## A0A287RUX2, PfkB domain-containing protein in Hordeum vulgare

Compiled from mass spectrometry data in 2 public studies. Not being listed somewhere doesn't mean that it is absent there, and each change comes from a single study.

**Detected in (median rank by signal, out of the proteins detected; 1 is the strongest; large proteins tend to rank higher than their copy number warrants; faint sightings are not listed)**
root | #440 of 1900 (1 study)
shoot | #620 of 1800 (1 study)
root tip | #1500 of 3900 (1 study)

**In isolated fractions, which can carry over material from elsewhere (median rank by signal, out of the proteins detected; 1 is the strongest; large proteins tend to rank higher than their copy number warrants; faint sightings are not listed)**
root tip, chromosome-depleted fraction | #990 of 4200 (1 study)
root tip, chromosomes | #1000 of 3400 (1 study)